# Bles03 – UPF0696 protein C11orf68 homolog, Rattus norvegicus

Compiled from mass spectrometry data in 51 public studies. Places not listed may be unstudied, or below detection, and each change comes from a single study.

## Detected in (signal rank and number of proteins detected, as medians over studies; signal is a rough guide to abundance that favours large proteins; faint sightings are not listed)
cerebellum molecular layer; rank 810 of 5100 (1 study)
cerebellar white matter; rank 900 of 4900 (1 study)
kidney tubules; rank 1300 of 5900 (1 study)
trigeminal ganglion; rank 1500 of 4800 (1 study)
lung; rank 1600 of 5100 (3 studies, 1500 to 2400)
spinal cord; rank 1700 of 5500 (4 studies, 120 to 3700)
medial prefrontal cortex; rank 1600 of 4500 (1 study)
glomerulus; rank 1900 of 6200 (1 study)
testis; rank 1400 of 2900 (3 studies, 1300 to 1500)
submandibular gland; rank 1800 of 4700 (1 study)
nucleus accumbens; rank 2100 of 5900 (2 studies, 1700 to 2400)
PC12 cells; rank 1400 of 2900 (2 studies, 1000 to 1900)
kidney; rank 1900 of 5100 (5 studies, 1400 to 3100)
skeletal muscle; rank 1600 of 3400 (1 study)
NR8383 cells; rank 2300 of 6000 (1 study)
cultured neuronal cells; rank 2400 of 6300 (1 study)
brain; rank 1900 of 3500 (5 studies, 1300 to 2200)
astrocytes; rank 1900 of 3700 (1 study)
hippocampus; rank 2300 of 5200 (6 studies, 1600 to 3100)
medial amygdala; rank 2200 of 4500 (1 study)
spermatids; rank 2200 of 4200 (1 study)
heart left ventricle; rank 2100 of 3900 (1 study)
spermatocytes; rank 2200 of 4300 (1 study)
cerebral cortex; rank 2200 of 3900 (1 study)
bone marrow mesenchymal stromal cells; rank 3000 of 7300 (1 study)
neurointermediate lobe of pituitary; rank 3000 of 7400 (2 studies, 3000 to 3100)
frontal cortex; rank 2700 of 5800 (2 studies, 2300 to 3100)
spleen; rank 1800 of 2600 (1 study)
liver; rank 2600 of 4600 (3 studies, 1400 to 2800)
neocortex; rank 2200 of 3300 (1 study)
heart; rank 2700 of 4600 (5 studies, 2500 to 3300)
right atrium; rank 3000 of 5700 (1 study)
cortical neurons; rank 2800 of 4700 (1 study)
lateral septum; rank 2500 of 3800 (1 study)
left ventricle; rank 3100 of 5400 (1 study)
right ventricle; rank 3200 of 5300 (1 study)
left atrium; rank 3300 of 5600 (1 study)
heart primordium; rank 3900 of 7200 (1 study)
INS-1E cells; rank 4700 of 10000 (1 study)
primitive heart tube; rank 4300 of 7100 (1 study)

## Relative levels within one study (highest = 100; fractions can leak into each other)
fractions of INS-1E cells: cytoplasm 100, whole 31

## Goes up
3 days of differentiation vs undifferentiated myoblasts — membrane-enriched fraction of rat L6 myoblast cell line differentiated into myotubes — 1.6-fold (n=3)
7-day myotubes vs undifferentiated myoblasts — membrane-enriched fraction of rat L6 myoblast cell line differentiated into myotubes — 1.7-fold (n=3)
Torin1 vs untreated, Tex264 knockout — rat RCS chondrosarcoma cells — 1.5-fold (n=4)

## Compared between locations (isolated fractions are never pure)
cytoplasm vs total lysate — Rattus norvegicus INS-1E cells — 2.5-fold higher (n=3)
liver vs brain — Rattus norvegicus — 6.7-fold lower (n=8, technical repeats)